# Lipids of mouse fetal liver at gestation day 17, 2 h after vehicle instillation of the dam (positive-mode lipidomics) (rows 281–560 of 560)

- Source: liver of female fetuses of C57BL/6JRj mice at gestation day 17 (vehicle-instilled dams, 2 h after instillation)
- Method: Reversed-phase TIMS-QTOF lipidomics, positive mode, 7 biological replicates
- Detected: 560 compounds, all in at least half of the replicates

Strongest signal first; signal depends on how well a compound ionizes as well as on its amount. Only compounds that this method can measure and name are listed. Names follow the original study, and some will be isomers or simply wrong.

| Compound | Detected in |
| --- | --- |
| PC 42:3 | 7/7 |
| PC 44:5 | 7/7 |
| TG 16:0_18:1_24:0 | 7/7 |
| PE 38:1 | 7/7 |
| PE 40:1 | 7/7 |
| PS 42:1 | 7/7 |
| PC O-38:2 | 7/7 |
| TG 18:1_18:1_24:1 | 7/7 |
| CAR 18:1;O | 7/7 |
| TG 18:2_22:6_24:6 | 7/7 |
| PC O-38:1 | 7/7 |
| PC 22:0_15:1 | 7/7 |
| Cer 18:1;O2/16:0 | 7/7 |
| PC 32:1 | 6/7 |
| TG 18:1_18:2_19:1 | 7/7 |
| PC O-40:4 | 7/7 |
| LPE O-18:1 | 7/7 |
| TG 16:1_16:1_18:4 | 7/7 |
| HexCer 18:0;O2/22:0 | 7/7 |
| TG 16:0_16:0_17:0 | 7/7 |
| PE 32:1 | 7/7 |
| CAR 14:0 | 7/7 |
| CAR 16:1 | 7/7 |
| PC 14:0_15:0 | 7/7 |
| PC O-40:2 | 7/7 |
| TG 18:1_18:1_26:5 | 7/7 |
| PC O-44:5 | 7/7 |
| CE 22:6 | 7/7 |
| HexCer 18:1;O2/26:1 | 7/7 |
| PC 44:6 | 7/7 |
| CE 18:1 | 7/7 |
| PE 19:2_19:2 | 7/7 |
| LPC 17:0 | 7/7 |
| TG 12:0_18:2_22:6 | 7/7 |
| SM 19:1;O2/16:0 | 7/7 |
| PS 40:1 | 7/7 |
| PG 18:1_20:4 | 7/7 |
| LPC 20:0 | 7/7 |
| PE 40:2 | 7/7 |
| PC O-42:5 | 7/7 |
| PC 44:1 | 7/7 |
| TG 18:3_22:6_22:6 | 7/7 |
| SM 34:1;O2 | 7/7 |
| TG O-18:0_16:0_18:0 | 7/7 |
| PE 21:1_18:5 | 7/7 |
| TG 15:0_16:1_18:2 | 7/7 |
| TG 20:4_22:6_22:6 | 7/7 |
| SM 34:2;O3 | 7/7 |
| LPC 20:3 | 7/7 |
| LPE O-16:1 | 7/7 |
| TG 17:1_18:2_22:6 | 7/7 |
| PC O-33:1 | 7/7 |
| TG O-18:1_16:0_16:1 | 7/7 |
| PE O-16:1_20:3 | 7/7 |
| PC O-40:6 | 7/7 |
| PC 16:0_19:0 | 7/7 |
| PI 38:3 | 7/7 |
| PI 34:2 | 7/7 |
| DG 16:0_20:3 | 7/7 |
| LPC 14:0 | 7/7 |
| CAR 20:0 | 7/7 |
| DG 16:0_18:0 | 7/7 |
| PS 38:1 | 7/7 |
| CAR 20:4 | 7/7 |
| PS 34:1 | 7/7 |
| PE O-34:0 | 7/7 |
| SM 42:1;O3 | 7/7 |
| PE 34:4 | 7/7 |
| PC O-38:3 | 7/7 |
| LPC 24:1 | 7/7 |
| PE 32:0 | 7/7 |
| PE 36:2 | 7/7 |
| TG 14:1_16:1_16:1 | 7/7 |
| PE O-18:1_24:4 | 7/7 |
| SM 40:1;O2 | 7/7 |
| DG 18:1_20:3 | 7/7 |
| PC 16:0_21:2 | 6/7 |
| PC O-42:2 | 7/7 |
| PC 15:1_24:6 | 7/7 |
| PG 18:1_22:5 | 7/7 |
| PC O-42:3 | 7/7 |
| PE O-36:2 | 7/7 |
| TG 18:2_22:5_22:6 | 4/7 |
| SM 18:1;O2/24:2 | 7/7 |
| PC 19:0_14:1 | 7/7 |
| TG 16:0_17:0_18:0 | 7/7 |
| PE 18:1_24:5 | 7/7 |
| PC 9:0_24:3 | 7/7 |
| SM 42:4;O2 | 7/7 |
| PS 40:2 | 7/7 |
| PE 22:0_20:4 | 7/7 |
| TG O-20:0_16:0_18:1 | 7/7 |
| PI 40:7 | 7/7 |
| Cer 18:0;O2/18:0 | 7/7 |
| PE O-18:2_20:1 | 7/7 |
| PC O-40:3 | 7/7 |
| PE O-16:1_18:2 | 7/7 |
| Cer 18:0;O2/16:0 | 7/7 |
| TG 18:0_18:1_19:1 | 7/7 |
| PE 14:0_30:5 | 7/7 |
| SM 36:2;O2 | 7/7 |
| PI 36:1 | 7/7 |
| HexCer 18:1;O2/25:0 | 7/7 |
| PC 44:8 | 7/7 |
| TG 22:6_22:6_22:6 | 7/7 |
| HexCer 18:1;O2/18:0 | 7/7 |
| PE 21:2_18:5 | 7/7 |
| PG 34:2 | 7/7 |
| HexCer 18:0;O3/24:1 | 7/7 |
| DG 16:0_16:1 | 7/7 |
| PE O-18:2_18:2 | 7/7 |
| TG 18:2_18:2_18:2 | 7/7 |
| TG 17:2_17:2_19:2 | 7/7 |
| Cer 18:1;O2/24:1 | 7/7 |
| PC 30:0 | 7/7 |
| PE 42:2 | 7/7 |
| TG 15:0_16:0_16:1 | 7/7 |
| DG 18:2_18:2 | 7/7 |
| SM 44:4;O2 | 7/7 |
| SM 38:2;O2 | 7/7 |
| PG 18:1/18:1 | 6/7 |
| PI 36:2 | 7/7 |
| TG 14:0_14:0_16:1 | 7/7 |
| PC O-38:0 | 7/7 |
| PC 32:4 | 7/7 |
| PC O-37:4 | 7/7 |
| TG 18:0_18:1_24:0 | 7/7 |
| TG 17:0_18:1_22:5 | 7/7 |
| Cer 18:1;O2/25:0 | 7/7 |
| LPC 20:1 | 7/7 |
| PC 42:7 | 7/7 |
| PE 32:2 | 7/7 |
| TG 18:1_18:2_18:3 | 7/7 |
| PC 30:2 | 7/7 |
| PC O-15:0 | 7/7 |
| Cer 18:2;O2/24:2 | 7/7 |
| TG 18:1_18:1_24:3 | 7/7 |
| PE O-24:2_20:4 | 7/7 |
| PS 21:1_18:5 | 7/7 |
| HexCer 18:2;O2/22:0 | 7/7 |
| HexCer 18:1;O2/24:0;O | 7/7 |
| PE 34:1 | 7/7 |
| TG 16:0_18:0_22:0 | 7/7 |
| SM 34:0;O3 | 6/7 |
| DG 18:0_22:5 | 7/7 |
| SM 32:2;O2 | 7/7 |
| PC 38:8 | 7/7 |
| SM 40:3;O2 | 7/7 |
| PC 32:0 | 7/7 |
| PI 34:1 | 7/7 |
| SM 42:1;O2 | 6/7 |
| PC O-40:0 | 7/7 |
| PG 16:0_20:4 | 7/7 |
| LPE O-18:2 | 7/7 |
| TG 15:0_16:0_16:0 | 7/7 |
| DG 16:0_16:0 | 7/7 |
| PS 20:0_18:1 | 7/7 |
| PG 18:1_22:4 | 7/7 |
| PI 40:4 | 7/7 |
| PE 36:6 | 7/7 |
| SM 40:3;O3 | 7/7 |
| PS 42:2 | 7/7 |
| TG 14:0_14:0_16:0 | 7/7 |
| TG 18:1_18:1_28:6 | 7/7 |
| PS 38:3 | 7/7 |
| TG 18:1_18:1_20:2 | 7/7 |
| PE O-18:3_22:6 | 7/7 |
| PE O-17:2_22:1 | 7/7 |
| TG 18:0_22:5_22:6 | 7/7 |
| TG 18:0_18:1_26:2 | 7/7 |
| SM 42:0;O3 | 7/7 |
| PC O-42:4 | 7/7 |
| TG 18:2_18:2_18:3 | 7/7 |
| CE 24:4 | 7/7 |
| PG 20:4_22:4 | 7/7 |
| PE 22:3_22:3 | 7/7 |
| PC O-34:3 | 7/7 |
| PS 38:0 | 7/7 |
| PS 21:0_16:4 | 7/7 |
| DG 18:1_18:3 | 7/7 |
| LPC 22:4 | 7/7 |
| PC O-44:6 | 7/7 |
| CE 22:4 | 7/7 |
| CoQ8 | 7/7 |
| PC 19:2_18:4 | 7/7 |
| TG 14:0_14:1_16:1 | 7/7 |
| PC 44:3 | 7/7 |
| SM 42:3;O3 | 6/7 |
| PE 44:3 | 7/7 |
| PC O-34:4 | 7/7 |
| PE 22:6_22:6 | 7/7 |
| CE 26:5 | 7/7 |
| PC O-36:5 | 7/7 |
| PC O-24:2 | 7/7 |
| TG 12:0_18:1_18:1 | 5/7 |
| LPC 22:1 | 7/7 |
| CE 20:4 | 7/7 |
| TG 18:1_18:1_26:0 | 7/7 |
| PC O-39:3 | 7/7 |
| TG 16:0_16:1_18:3 | 7/7 |
| HexCer 20:1;O2/24:0;O | 7/7 |
| PE O-19:2_22:1 | 7/7 |
| Cer 19:1;O2/24:1 | 7/7 |
| PC O-33:0 | 7/7 |
| TG 15:0_16:1_16:1 | 7/7 |
| TG O-22:0_16:0_18:1 | 7/7 |
| PI 40:5 | 7/7 |
| PC 15:1_24:3 | 7/7 |
| PC O-42:6 | 7/7 |
| PS 40:0 | 7/7 |
| PE 44:1 | 7/7 |
| PC 16:1_22:4 | 7/7 |
| TG 16:0_18:0_24:0 | 7/7 |
| SM 36:1;O3 | 7/7 |
| TG 22:5_22:6_22:6 | 7/7 |
| HexCer 18:0;O3/16:0 | 5/7 |
| PC O-42:1 | 7/7 |
| LPE 22:4 | 7/7 |
| TG 15:0_22:6_22:6 | 7/7 |
| CAR 12:0 | 7/7 |
| PC 36:5 | 7/7 |
| Cer 18:2;O2/20:0 | 7/7 |
| PS 42:7 | 7/7 |
| TG 16:1_18:1_20:5 | 7/7 |
| PC O-40:9 | 7/7 |
| SM 40:0;O3 | 7/7 |
| PE O-22:1_20:4 | 7/7 |
| PC 17:0_24:1 | 4/7 |
| PC O-30:1 | 7/7 |
| PC 28:1 | 7/7 |
| SM 42:1;2O | 7/7 |
| PC 16:1_21:2 | 4/7 |
| PC 23:0_16:2 | 7/7 |
| PE 44:2 | 7/7 |
| CAR 14:1 | 7/7 |
| PE O-18:1_17:1 | 7/7 |
| CAR 18:1 | 7/7 |
| PE O-17:1_20:4 | 7/7 |
| CE 26:4 | 7/7 |
| CE 24:5 | 7/7 |
| TG 18:1_18:1_24:6 | 7/7 |
| PE O-16:2_20:4 | 7/7 |
| PE O-16:2_22:6 | 7/7 |
| TG O-18:1_16:0_20:4 | 7/7 |
| TG 17:0_18:0_18:0 | 7/7 |
| LPE 20:4 | 7/7 |
| Cer 18:2;O2/22:1 | 7/7 |
| SM 19:0;O2/22:0 | 7/7 |
| DG 16:0_18:1 | 6/7 |
| DG 16:1_18:2 | 7/7 |
| SM 40:1;O3 | 7/7 |
| TG 14:0_14:0_18:1 | 7/7 |
| PG 16:1_18:1 | 7/7 |
| SM 34:2;O2 | 7/7 |
| PC O-31:0 | 7/7 |
| LPC 26:1 | 7/7 |
| PC 24:4_24:4 | 7/7 |
| DG 18:2_22:6 | 7/7 |
| PC 14:0_24:6 | 4/7 |
| PC 11:0_20:2 | 7/7 |
| TG 14:1_22:6_22:6 | 7/7 |
| PC 21:0_20:2 | 7/7 |
| SM 36:2;O3 | 7/7 |
| TG 16:2_22:6_22:6 | 7/7 |
| TG O-18:1_18:1_22:6 | 5/7 |
| TG 15:1_16:1_16:1 | 7/7 |
| CE 20:2 | 6/7 |
| PC O-36:6 | 5/7 |
| CAR 16:2 | 7/7 |
| PE 36:4 | 6/7 |
| TG O-22:0_16:0_18:0 | 7/7 |
| Cer 21:1;O2/23:0 | 7/7 |
| SM 42:2;3O | 7/7 |
| PS 23:0_18:1 | 7/7 |
| CE 22:3 | 6/7 |
| TG 20:4_20:4_24:0 | 5/7 |
| TG 14:0_16:0_18:3 | 6/7 |
| HexCer 18:0;O3/26:1 | 4/7 |
| PC 22:0_21:2 | 5/7 |
| SM 32:1;O3 | 5/7 |